Title: Mus musculus Cdkn2aipnl (CDKN2AIP N-terminal-like protein) [Q9D211]

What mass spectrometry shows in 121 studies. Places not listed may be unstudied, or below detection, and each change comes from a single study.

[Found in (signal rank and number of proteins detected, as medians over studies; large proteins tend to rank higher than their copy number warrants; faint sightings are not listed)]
• microglia [#1100 of 6300 (3 studies, 1000 to 2200)]
• bone marrow inflammatory monocytes [#1600 of 6700 (1 study)]
• E0771 cells [#1800 of 6000 (1 study)]
• Hepa 1-6 cells [#2000 of 6100 (2 studies, 870 to 3100)]
• iKras PDAC cells [#1800 of 5100 (1 study)]
• mIMCD3 cells [#1900 of 5400 (1 study)]
• Th2 cells [#2200 of 7200 (1 study)]
• small intestine [#2000 of 5200 (1 study)]
• pancreatic epithelial cells [#2100 of 5400 (1 study)]
• pancreatic cancer cells [#2600 of 7100 (1 study)]
• kidney medullary cells [#2000 of 4200 (1 study)]
• small cell lung cancer cells [#2300 of 5700 (1 study)]
• spleen T cells [#1800 of 3300 (1 study)]
• Th17 cells [#2500 of 6000 (1 study)]
• spermatogonia [#2600 of 5900 (2 studies, 2400 to 2800)]
• hematopoietic progenitor cells [#2800 of 6600 (1 study)]
• intestine [#3100 of 7800 (2 studies, 2200 to 4000)]
• ovary [#3100 of 7900 (1 study)]
• neuroblastoma tumor [#3300 of 8200 (2 studies, 2200 to 4300)]
• glomerulus [#2900 of 6300 (1 study)]
• activated splenocytes [#2700 of 5000 (1 study)]
• embryo [#2900 of 5700 (1 study)]
• embryonic fibroblasts [#3200 of 6900 (5 studies, 1500 to 4600)]
• jejunum [#3400 of 7600 (2 studies, 2800 to 4000)]
• NIH-3T3 cells [#3300 of 6800 (2 studies, 3000 to 3700)]
• CD4+ T cells [#3300 of 6600 (6 studies, 2600 to 4800)]
• CD8+ T cells [#3400 of 6800 (7 studies, 2100 to 5400)]
• head [#3200 of 5800 (1 study)]
• embryonic stem cells [#3200 of 5900 (14 studies, middle half 2400 to 3500)]
• BV-2 cells [#3400 of 6100 (2 studies, 3200 to 3500)]
• spleen [#3900 of 8200 (6 studies, 2900 to 4900)]
• large intestine [#3700 of 7300 (1 study)]
• pluripotent stem cells [#3700 of 7000 (1 study)]
• RAW264.7 cells [#3100 of 5100 (2 studies, 3100 to 3200)]
• lung adenocarcinoma cells [#3300 of 5500 (1 study)]
• cardiac outflow tract [#3500 of 6200 (1 study)]
• B cells [#3300 of 5500 (2 studies, 2100 to 4500)]
• heart [#3200 of 4900 (1 study)]
• immortalized bone marrow-derived macrophages [#3000 of 4400 (3 studies, 2200 to 3500)]
• lymph node T cells [#4000 of 7000 (1 study)]
• astrocytes [#3700 of 6200 (1 study)]
• kidney [#4100 of 7500 (2 studies, 3600 to 4600)]
• T cells [#4000 of 6800 (2 studies, 3900 to 4100)]
• neocortex [#3500 of 5100 (1 study)]
• anterior presomitic mesoderm [#4200 of 7500 (1 study)]
• blood progenitor cells [#4400 of 8300 (1 study)]
• B16-F10 cells [#4200 of 7400 (1 study)]
• somites [#4200 of 7500 (1 study)]
• MH22a cells [#3900 of 6300 (1 study)]
• primary myoblasts [#3800 of 6000 (1 study)]
• Ba/F3 cells [#3700 of 5700 (1 study)]
• lung [#4100 of 7000 (3 studies, 3400 to 4300)]
• bone marrow-derived macrophages [#4500 of 8000 (2 studies, 4200 to 4700)]
• posterior presomitic mesoderm [#4400 of 7400 (1 study)]
• LLC cells [#3800 of 5500 (1 study)]
• colon [#4800 of 8800 (3 studies, 3900 to 5800)]
• stomach [#4500 of 7700 (2 studies, 4300 to 4800)]
• cytotoxic T cells [#4000 of 6000 (1 study)]
• intestinal epithelial cells [#4400 of 7300 (1 study)]
• forearm bone [#4500 of 6400 (1 study)]
• thymus [#5000 of 7800 (3 studies, 2300 to 5300)]
• activated B cells [#5100 of 7800 (2 studies, 4800 to 5400)]
• cortical neurons [#5600 of 8600 (1 study)]
• striatum [#5700 of 8800 (1 study)]
• fibroblasts [#5400 of 7900 (1 study)]
• testis [#5800 of 8600 (1 study)]
• glomeruli [#6400 of 9700 (1 study)]

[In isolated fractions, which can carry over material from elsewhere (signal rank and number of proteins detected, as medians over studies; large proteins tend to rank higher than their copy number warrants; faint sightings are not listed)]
• RAW264.7 cells, phagosomes [#720 of 2800 (1 study)]

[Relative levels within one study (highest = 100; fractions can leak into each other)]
• small intestine 100, large intestine 45, subcutaneous white adipose tissue 36, lung 36, down to spleen 23

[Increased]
• primary B cells from mouse lymph nodes | activated vs naive | quantified only in Activated control (n=3)
• sorted CD45-intermediate B220-intermediate IgM-negative pro- and pre-B cell precursors from bone marrow of mice | leukemia with heterozygous mutant IL7R vs control pro/pre-B cells | 1.6× (n=3)
• mouse CCE embryonic stem cells | Lsd1 knockout vs wild type | 1.3× (n=4)
• immortalized mouse macrophages (wild type) | LPS (6 h) vs untreated | 2.2× (n=3)
• immortalized mouse macrophages (wild type) | LPS (24 h) vs untreated | 2.9× (n=3)
• immortalized mouse macrophages with CRISPR MARCKS knockout | LPS (6 h) vs untreated, in MARCKS knockout cells | 4.2× (n=3)
• immortalized mouse macrophages with CRISPR MARCKS knockout | LPS (24 h) vs untreated, in MARCKS knockout cells | 4× (n=3)
• intestinal epithelial cells isolated from the colon of mice | wild-type Citrobacter rodentium infection vs uninfected | 2.1× (n=2)
• distant normal liver tissue of mice with hepatocellular carcinoma | HCC recurrence vs no recurrence | 1.5× (n=7)
• mouse MIN6 pancreatic beta-cells | Tmed6 knockdown vs control | 1.9× (n=4)
• neocortex lysate of CD-1 mice | P0 vs E17 | 1.7× (n=3)
• mouse NIH 3T3 fibroblasts | 10% vs 1% fetal calf serum (48 h) | 5.7× (n=3)

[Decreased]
• splenic CD23+ B cells from mice, purified and stimulated in vitro | TLR9 ligand added vs none, in wild-type B cells stimulated with anti-IgM and anti-CD40 | 1.5× (n=4)
• splenic CD23+ B cells from mice, purified and stimulated in vitro | TLR9 ligand added vs none, in Rock1 knockout B cells stimulated with anti-IgM and anti-CD40 | 1.5× (n=4)
• single pre-implantation mouse embryos | mTOR inhibitor (5 days) vs normal E4.5 | 2.2× (n=4)
• brain of C57BL/6J mice | 4 weeks vs 1 week of age | 3.2× (n=9)
• mouse embryonic stem cells (E14TG2a) differentiated towards epiblast-like cells | 72 h of epiblast-like cell induction vs untreated | 1.7× (n=4)
• mouse E14Tg2a embryonic stem cells | epiblast-like stem cells (72 h) vs 2iL ground state | quantified only in 2iL ground state (n=3)
• ileum of mice | treated vs untreated | quantified only in ileum untreated (n=8)
• mini-gut organoids grown from mouse Lgr5+ intestinal stem cells in Matrigel | differentiated enterocyte-like state (Wnt inhibition with IWP-2) vs crypt-like state (Wnt stimulation with CHIR99021) | 2× (n=3)
• mini-gut organoids grown in Matrigel from mouse Lgr5+ intestinal stem cells | differentiated (Wnt inhibition, IWP-2) vs crypt-like (Wnt stimulation, CHIR99021) | 1.9× (n=3)
• kidney of C57BL/6J mice | 4 weeks vs 1 week of age | quantified only in 1 week (n=10)
• quiescent primary lung fibroblasts from mice, grown to confluence in culture | 450 mOsm/l medium vs 350 mOsm/l control, both at 37 °C | 1.5× (n=2)
• mouse MH22a hepatoma cells | tirapazamine-resistant subline (kept in 5 µM tirapazamine) vs parental line | 2× (n=3)
• primary hepatocytes isolated from liver of adult male C57BL/6NTac mice and 2D-cultured vs liver of adult male C57BL/6NTac mice | 24 h 2D culture of primary hepatocytes vs whole liver | 2.2× (n=8)
• sorted male germ cells from mouse testis | zygotene vs leptotene spermatocytes | 2.7× (n=3)

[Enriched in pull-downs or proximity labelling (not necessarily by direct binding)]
• nucleic acid affinity pull-downs from lysates of mouse RAW 264.7 macrophages | double-stranded ISD vs single-stranded ISD DNA | 53× (n=4)
• nucleic acid affinity pull-downs from lysates of mouse RAW 264.7 macrophages | RNA:ISD hybrid vs single-stranded ISD DNA | 11× (n=4)
• nucleic acid affinity pull-downs from lysates of mouse RAW 264.7 macrophages | 5' triphosphate ssRNA vs 5' hydroxyl ssRNA | 23× (n=4)
• nucleic acid affinity pull-downs from lysates of mouse RAW 264.7 macrophages | 5' cap0 ssRNA vs 5' hydroxyl ssRNA | 4.1× (n=4); this study has 3 more such comparisons

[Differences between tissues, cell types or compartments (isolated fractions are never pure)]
• mouse neural stem cells | nucleus vs cytosol | 1.7× higher (n=4)